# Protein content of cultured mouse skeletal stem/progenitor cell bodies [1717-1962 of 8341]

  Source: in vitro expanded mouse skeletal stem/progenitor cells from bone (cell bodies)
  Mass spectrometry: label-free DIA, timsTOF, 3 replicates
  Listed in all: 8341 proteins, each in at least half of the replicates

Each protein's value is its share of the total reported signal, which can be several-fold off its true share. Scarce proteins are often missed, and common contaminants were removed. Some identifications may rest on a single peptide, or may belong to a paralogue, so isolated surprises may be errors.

| Rank | Gene name | Description | Amount (ppm) |
| --- | --- | --- | --- |
| 1717 | Cdipt | CDP-diacylglycerol--inositol 3-phosphatidyltransferase | 89 |
| 1718 | Casp8 | Caspase-8 | 89 |
| 1719 | Adam17 | Disintegrin and metalloproteinase domain-containing protein 17 | 89 |
| 1720 | Apmap | Adipocyte plasma membrane-associated protein | 89 |
| 1721 | Nup107 | Nuclear pore complex protein Nup107 | 89 |
| 1722 | Cops3 | COP9 signalosome complex subunit 3 | 89 |
| 1723 | Clip1 | CAP-Gly domain-containing linker protein 1 | 89 |
| 1724 | Lamb1 | Laminin subunit beta-1 | 89 |
| 1725 | Sub1 | Activated RNA polymerase II transcriptional coactivator p15 | 89 |
| 1726 | Impdh1 | Inosine-5'-monophosphate dehydrogenase 1 | 88 |
| 1727 | Cab39 | Calcium-binding protein 39 | 88 |
| 1728 | Syne2 | Nesprin-2 | 88 |
| 1729 | Acox1 | Peroxisomal acyl-coenzyme A oxidase 1 | 88 |
| 1730 | Timp1 | Metalloproteinase inhibitor 1 | 88 |
| 1731 | Emc1 | ER membrane protein complex subunit 1 | 88 |
| 1732 | Rdh14 | Retinol dehydrogenase 14 | 88 |
| 1733 | Spr | Sepiapterin reductase | 88 |
| 1734 | Stim1 | Stromal interaction molecule 1 | 88 |
| 1735 | Lcp2 | Lymphocyte cytosolic protein 2 | 88 |
| 1736 | Mpc1 | Mitochondrial pyruvate carrier 1 | 88 |
| 1737 | Stk24 | Serine/threonine-protein kinase 24 | 87 |
| 1738 | Ppp1r13l | RelA-associated inhibitor | 87 |
| 1739 | Rras2 | Ras-related protein R-Ras2 | 87 |
| 1740 | Alyref | THO complex subunit 4 | 87 |
| 1741 | Gpr84 | G-protein coupled receptor 84 | 87 |
| 1742 | Itsn1 | Intersectin-1 | 87 |
| 1743 | Pycard | Apoptosis-associated speck-like protein containing a CARD | 87 |
| 1744 | Spag9 | C-Jun-amino-terminal kinase-interacting protein 4 | 87 |
| 1745 | Nxn | Nucleoredoxin | 87 |
| 1746 | Nudcd2 | NudC domain-containing protein 2 | 87 |
| 1747 | Adprh | ADP-ribosylhydrolase ARH1 | 87 |
| 1748 | Bag6 | Large proline-rich protein BAG6 | 87 |
| 1749 | Fech | Ferrochelatase, mitochondrial | 87 |
| 1750 | Ola1 | Obg-like ATPase 1 | 87 |
| 1751 | Samd9l | Sterile alpha motif domain-containing protein 9-like | 86 |
| 1752 | Rnf19a | E3 ubiquitin-protein ligase RNF19A | 86 |
| 1753 | Krtcap2 | Dolichyl-diphosphooligosaccharide--protein glycosyltransferase subunit KCP2 | 86 |
| 1754 | Ivd | Isovaleryl-CoA dehydrogenase, mitochondrial | 86 |
| 1755 | Srp68 | Signal recognition particle subunit SRP68 | 86 |
| 1756 | Aif1 | Allograft inflammatory factor 1 | 86 |
| 1757 | Gmfg | Glia maturation factor gamma | 86 |
| 1758 | Jak1 | Tyrosine-protein kinase JAK1 | 86 |
| 1759 | Usp4 | Ubiquitin carboxyl-terminal hydrolase 4 | 86 |
| 1760 | Commd7 | COMM domain-containing protein 7 | 86 |
| 1761 | Memo1 | Protein MEMO1 | 86 |
| 1762 | Ptpn1 | Tyrosine-protein phosphatase non-receptor type 1 | 86 |
| 1763 | Cul3 | Cullin-3 | 85 |
| 1764 | Sorbs2 | Sorbin and SH3 domain-containing protein 2 | 85 |
| 1765 | Letm1 | Mitochondrial proton/calcium exchanger protein | 85 |
| 1766 | Ptcd3 | Small ribosomal subunit protein mS39 | 85 |
| 1767 | Dctn6 | Dynactin subunit 6 | 85 |
| 1768 | Nqo1 | NAD(P)H dehydrogenase [quinone] 1 | 85 |
| 1769 | Abcc4 | ATP-binding cassette sub-family C member 4 | 85 |
| 1770 | Nedd8 | Ubiquitin-like protein NEDD8 | 85 |
| 1771 | Hpcal1 | Hippocalcin-like protein 1 | 85 |
| 1772 | Rufy3 | Protein RUFY3 | 85 |
| 1773 | Aimp2 | Aminoacyl tRNA synthase complex-interacting multifunctional protein 2 | 85 |
| 1774 | Homer3 | Homer protein homolog 3 | 85 |
| 1775 | Ap3m1 | AP-3 complex subunit mu-1 | 85 |
| 1776 | Vti1b | Vesicle transport through interaction with t-SNAREs homolog 1B | 85 |
| 1777 | Nrdc | Nardilysin | 85 |
| 1778 | Ddx39a | ATP-dependent RNA helicase DDX39A | 85 |
| 1779 | Psma1 | Proteasome subunit alpha type-1 | 85 |
| 1780 | Eif2a | Eukaryotic translation initiation factor 2A | 85 |
| 1781 | Ipo4 | Importin-4 | 84 |
| 1782 | Ndufb10 | NADH dehydrogenase [ubiquinone] 1 beta subcomplex subunit 10 | 84 |
| 1783 | Coro7 | Coronin-7 | 84 |
| 1784 | Mydgf | Myeloid-derived growth factor | 84 |
| 1785 | Ttn | Titin | 84 |
| 1786 | Lztfl1 | Leucine zipper transcription factor-like protein 1 | 84 |
| 1787 | Amdhd2 | N-acetylglucosamine-6-phosphate deacetylase | 84 |
| 1788 | Rab43 | Ras-related protein Rab-43 | 84 |
| 1789 | Rnmt | mRNA cap guanine-N(7) methyltransferase | 84 |
| 1790 | Myo18a | Unconventional myosin-XVIIIa | 84 |
| 1791 | Drg2 | Developmentally-regulated GTP-binding protein 2 | 84 |
| 1792 | Cdv3 | Protein CDV3 | 84 |
| 1793 | Uba7 | Ubiquitin-like modifier-activating enzyme 7 | 84 |
| 1794 | Atxn2l | Ataxin-2-like protein | 83 |
| 1795 | Dhrs4 | Dehydrogenase/reductase SDR family member 4 | 83 |
| 1796 | Clcn7 | H(+)/Cl(-) exchange transporter 7 | 83 |
| 1797 | Hectd1 | E3 ubiquitin-protein ligase HECTD1 | 83 |
| 1798 | Ptcd2 | Pentatricopeptide repeat-containing protein 2, mitochondrial | 83 |
| 1799 | Ilf3 | Interleukin enhancer-binding factor 3 | 83 |
| 1800 | Psmd4 | 26S proteasome non-ATPase regulatory subunit 4 | 83 |
| 1801 | Hnrnpa0 | Heterogeneous nuclear ribonucleoprotein A0 | 83 |
| 1802 | Tmco1 | Calcium load-activated calcium channel | 83 |
| 1803 | Eif4a2 | Eukaryotic initiation factor 4A-II | 83 |
| 1804 | Fndc3b | Fibronectin type III domain-containing protein 3B | 83 |
| 1805 | Pi4k2a | Phosphatidylinositol 4-kinase type 2-alpha | 83 |
| 1806 | Retreg2 | Reticulophagy regulator 2 | 82 |
| 1807 | Pyhin1 | Pyrin and HIN domain-containing protein 1 | 82 |
| 1808 | Stub1 | E3 ubiquitin-protein ligase CHIP | 82 |
| 1809 | Pip4k2b | Phosphatidylinositol 5-phosphate 4-kinase type-2 beta | 82 |
| 1810 | Surf4 | Surfeit locus protein 4 | 82 |
| 1811 | Supt5h | Transcription elongation factor SPT5 | 82 |
| 1812 | Dnaja3 | DnaJ homolog subfamily A member 3, mitochondrial | 82 |
| 1813 | Npc1 | NPC intracellular cholesterol transporter 1 | 82 |
| 1814 | Snrpb/Snrpn | Small nuclear ribonucleoprotein-associated protein B | 82 |
| 1815 | Pdhx | Pyruvate dehydrogenase protein X component, mitochondrial | 82 |
| 1816 | Tmx2 | Thioredoxin-related transmembrane protein 2 | 82 |
| 1817 | Fam3c | Protein FAM3C | 82 |
| 1818 | Hp1bp3 | Heterochromatin protein 1-binding protein 3 | 82 |
| 1819 | Kank2 | KN motif and ankyrin repeat domain-containing protein 2 | 82 |
| 1820 | Bin1 | Myc box-dependent-interacting protein 1 | 82 |
| 1821 | Wdr5 | WD repeat-containing protein 5 | 82 |
| 1822 | Wnk1 | Serine/threonine-protein kinase WNK1 | 81 |
| 1823 | Plcg2 | 1-phosphatidylinositol 4,5-bisphosphate phosphodiesterase gamma-2 | 81 |
| 1824 | Gclm | Glutamate--cysteine ligase regulatory subunit | 81 |
| 1825 | Emd | Emerin | 81 |
| 1826 | Aldh3b1 | Aldehyde dehydrogenase family 3 member B1 | 81 |
| 1827 | Gsr | Glutathione reductase, mitochondrial | 81 |
| 1828 | Clec4e | C-type lectin domain family 4 member E | 81 |
| 1829 | Snrnp70 | U1 small nuclear ribonucleoprotein 70 kDa | 81 |
| 1830 | Nt5c3a | Cytosolic 5'-nucleotidase 3A | 81 |
| 1831 | Bin2 | Bridging integrator 2 | 81 |
| 1832 | Psma4 | Proteasome subunit alpha type-4 | 81 |
| 1833 | Stmp1 | Short transmembrane mitochondrial protein 1 | 80 |
| 1834 | Sar1b | Small COPII coat GTPase SAR1B | 80 |
| 1835 | Dok3 | Docking protein 3 | 80 |
| 1836 | Eif3m | Eukaryotic translation initiation factor 3 subunit M | 80 |
| 1837 | Rrp12 | RRP12-like protein | 80 |
| 1838 | Pakap | PALM2-AKAP2 fusion protein | 80 |
| 1839 | Tom1 | Target of Myb1 membrane trafficking protein | 80 |
| 1840 | Tnks1bp1 | 182 kDa tankyrase-1-binding protein | 80 |
| 1841 | Ppp1r9b | Neurabin-2 | 80 |
| 1842 | Mpo | Myeloperoxidase | 80 |
| 1843 | Mri1 | Methylthioribose-1-phosphate isomerase | 79 |
| 1844 | Palm | Paralemmin-1 | 79 |
| 1845 | Gpx4 | Phospholipid hydroperoxide glutathione peroxidase GPX4 | 79 |
| 1846 | Arsb | Arylsulfatase B | 79 |
| 1847 | Rhot2 | Mitochondrial Rho GTPase 2 | 79 |
| 1848 | Gpnmb | Transmembrane glycoprotein NMB | 79 |
| 1849 | Snrpa1 | U2 small nuclear ribonucleoprotein A' | 79 |
| 1850 | Wdr7 | WD repeat-containing protein 7 | 79 |
| 1851 | Ccdc178 | Coiled-coil domain-containing protein 178 | 79 |
| 1852 | Washc5 | WASH complex subunit 5 | 79 |
| 1853 | Apobr | Apolipoprotein B receptor | 79 |
| 1854 | Adk | Adenosine kinase | 79 |
| 1855 | Tor4a | Torsin-4A | 79 |
| 1856 | Ap1m1 | AP-1 complex subunit mu-1 | 78 |
| 1857 | Ruvbl2 | RuvB-like 2 | 78 |
| 1858 | Ddb1 | DNA damage-binding protein 1 | 78 |
| 1859 | Ptpn11 | Tyrosine-protein phosphatase non-receptor type 11 | 78 |
| 1860 | Cfap119 | Cilia- and flagella-associated protein 119 | 78 |
| 1861 | Rock2 | Rho-associated protein kinase 2 | 78 |
| 1862 | Ube2e2 | Ubiquitin-conjugating enzyme E2 E2 | 78 |
| 1863 | Luc7l3 | Luc7-like protein 3 | 78 |
| 1864 | Fam114a2 | Protein FAM114A2 | 78 |
| 1865 | Ddi2 | Protein DDI1 homolog 2 | 78 |
| 1866 | Dkc1 | H/ACA ribonucleoprotein complex subunit DKC1 | 78 |
| 1867 | Arfgap1 | ADP-ribosylation factor GTPase-activating protein 1 | 78 |
| 1868 | Rbbp7 | Histone-binding protein RBBP7 | 78 |
| 1869 | Ano10 | Anoctamin-10 | 78 |
| 1870 | Rbpj | Recombining binding protein suppressor of hairless | 78 |
| 1871 | Dgcr6 | Protein DGCR6 | 78 |
| 1872 | Czib | CXXC motif containing zinc binding protein | 77 |
| 1873 | Luc7l2 | Putative RNA-binding protein Luc7-like 2 | 77 |
| 1874 | Actr1b | Beta-centractin | 77 |
| 1875 | Rab12 | Ras-related protein Rab-12 | 77 |
| 1876 | Actr10 | Actin-related protein 10 | 77 |
| 1877 | Galk2 | N-acetylgalactosamine kinase | 77 |
| 1878 | Rrs1 | Ribosome biogenesis regulatory protein homolog | 77 |
| 1879 | Timm23 | Mitochondrial import inner membrane translocase subunit Tim23 | 77 |
| 1880 | Gemin5 | Gem-associated protein 5 | 77 |
| 1881 | Mcm2 | DNA replication licensing factor MCM2 | 77 |
| 1882 | Pi4ka | Phosphatidylinositol 4-kinase alpha | 77 |
| 1883 | Q8WUR0 | Protein C19orf12 homolog | 77 |
| 1884 | Ndufs7 | NADH dehydrogenase [ubiquinone] iron-sulfur protein 7, mitochondrial | 77 |
| 1885 | Septin4 | Septin-4 | 77 |
| 1886 | Fkbp14 | Peptidyl-prolyl cis-trans isomerase FKBP14 | 77 |
| 1887 | Stk3 | Serine/threonine-protein kinase 3 | 77 |
| 1888 | Snx3 | Sorting nexin-3 | 77 |
| 1889 | Slc25a12 | Electrogenic aspartate/glutamate antiporter SLC25A12, mitochondrial | 77 |
| 1890 | Acaca | Acetyl-CoA carboxylase 1 | 77 |
| 1891 | Rangap1 | Ran GTPase-activating protein 1 | 77 |
| 1892 | Rabac1 | Prenylated Rab acceptor protein 1 | 77 |
| 1893 | Mapk14 | Mitogen-activated protein kinase 14 | 76 |
| 1894 | Cltb | Clathrin light chain B | 76 |
| 1895 | Adam10 | Disintegrin and metalloproteinase domain-containing protein 10 | 76 |
| 1896 | Isoc2a | Isochorismatase domain-containing protein 2A | 76 |
| 1897 | Fnbp1 | Formin-binding protein 1 | 76 |
| 1898 | Raf1 | RAF proto-oncogene serine/threonine-protein kinase | 76 |
| 1899 | Cryab | Alpha-crystallin B chain | 76 |
| 1900 | Magt1 | Dolichyl-diphosphooligosaccharide--protein glycosyltransferase subunit MAGT1 | 76 |
| 1901 | Hacd3 | Very-long-chain (3R)-3-hydroxyacyl-CoA dehydratase 3 | 76 |
| 1902 | Golim4 | Golgi integral membrane protein 4 | 76 |
| 1903 | Ndufa2 | NADH dehydrogenase [ubiquinone] 1 alpha subcomplex subunit 2 | 76 |
| 1904 | Hmgcl | Hydroxymethylglutaryl-CoA lyase, mitochondrial | 76 |
| 1905 | Gbp7 | Guanylate-binding protein 7 | 76 |
| 1906 | Snrpd3 | Small nuclear ribonucleoprotein Sm D3 | 76 |
| 1907 | Pml | Protein PML | 76 |
| 1908 | Edf1 | Endothelial differentiation-related factor 1 | 76 |
| 1909 | Psph | Phosphoserine phosphatase | 76 |
| 1910 | Postn | Periostin | 76 |
| 1911 | Sord | Sorbitol dehydrogenase | 76 |
| 1912 | Zdhhc13 | Palmitoyltransferase ZDHHC13 | 76 |
| 1913 | Gnpda2 | Glucosamine-6-phosphate deaminase 2 | 76 |
| 1914 | Cnih4 | Protein cornichon homolog 4 | 76 |
| 1915 | Ssbp1 | Single-stranded DNA-binding protein, mitochondrial | 75 |
| 1916 | Cmtm7 | CKLF-like MARVEL transmembrane domain-containing protein 7 | 75 |
| 1917 | Rheb | GTP-binding protein Rheb | 75 |
| 1918 | Eml4 | Echinoderm microtubule-associated protein-like 4 | 75 |
| 1919 | Dbnl | Drebrin-like protein | 75 |
| 1920 | Got1 | Aspartate aminotransferase, cytoplasmic | 75 |
| 1921 | Pla2g7 | Platelet-activating factor acetylhydrolase | 75 |
| 1922 | Dnajb12 | DnaJ homolog subfamily B member 12 | 75 |
| 1923 | Bag1 | BAG family molecular chaperone regulator 1 | 75 |
| 1924 | Cisd1 | CDGSH iron-sulfur domain-containing protein 1 | 75 |
| 1925 | Pon2 | Serum paraoxonase/arylesterase 2 | 75 |
| 1926 | Pigk | GPI-anchor transamidase | 75 |
| 1927 | Cfl2 | Cofilin-2 | 75 |
| 1928 | Tor1b | Torsin-1B | 75 |
| 1929 | Pnpt1 | Polyribonucleotide nucleotidyltransferase 1, mitochondrial | 75 |
| 1930 | Pgp | Glycerol-3-phosphate phosphatase | 75 |
| 1931 | Sbds | Ribosome maturation protein SBDS | 75 |
| 1932 | Ubap2l | Ubiquitin-associated protein 2-like | 74 |
| 1933 | Osgep | tRNA N6-adenosine threonylcarbamoyltransferase | 74 |
| 1934 | Piezo1 | Piezo-type mechanosensitive ion channel component 1 | 74 |
| 1935 | Arhgap30 | Rho GTPase-activating protein 30 | 74 |
| 1936 | Parp14 | Protein mono-ADP-ribosyltransferase PARP14 | 74 |
| 1937 | Umps | Uridine 5'-monophosphate synthase | 74 |
| 1938 | Sf3a3 | Splicing factor 3A subunit 3 | 74 |
| 1939 | Exoc4 | Exocyst complex component 4 | 74 |
| 1940 | Agpat3 | 1-acyl-sn-glycerol-3-phosphate acyltransferase gamma | 74 |
| 1941 | Ddx46 | Probable ATP-dependent RNA helicase DDX46 | 74 |
| 1942 | Galnt7 | N-acetylgalactosaminyltransferase 7 | 74 |
| 1943 | Skic3 | Superkiller complex protein 3 | 74 |
| 1944 | Ifit2 | Interferon-induced protein with tetratricopeptide repeats 2 | 74 |
| 1945 | Prpsap1 | Phosphoribosyl pyrophosphate synthase-associated protein 1 | 74 |
| 1946 | Bnip1 | Vesicle transport protein SEC20 | 74 |
| 1947 | Ghitm | Growth hormone-inducible transmembrane protein | 74 |
| 1948 | Hibch | 3-hydroxyisobutyryl-CoA hydrolase, mitochondrial | 73 |
| 1949 | Atp2b4 | Plasma membrane calcium-transporting ATPase 4 | 73 |
| 1950 | Mms19 | MMS19 nucleotide excision repair protein homolog | 73 |
| 1951 | Apool | MICOS complex subunit Mic27 | 73 |
| 1952 | Abcd1 | ATP-binding cassette sub-family D member 1 | 73 |
| 1953 | Atp6ap2 | Renin receptor | 73 |
| 1954 | Bphl | Serine hydrolase BPHL | 73 |
| 1955 | Stk4 | Serine/threonine-protein kinase 4 | 73 |
| 1956 | Lcn2 | Neutrophil gelatinase-associated lipocalin | 73 |
| 1957 | Dynlt1 | Dynein light chain Tctex-type 1 | 73 |
| 1958 | Slc28a2 | Sodium/nucleoside cotransporter 2 | 73 |
| 1959 | Cavin1 | Caveolae-associated protein 1 | 73 |
| 1960 | Nras | GTPase NRas | 73 |
| 1961 | Mix23 | Protein MIX23 | 73 |
| 1962 | Nup54 | Nuclear pore complex protein Nup54 | 73 |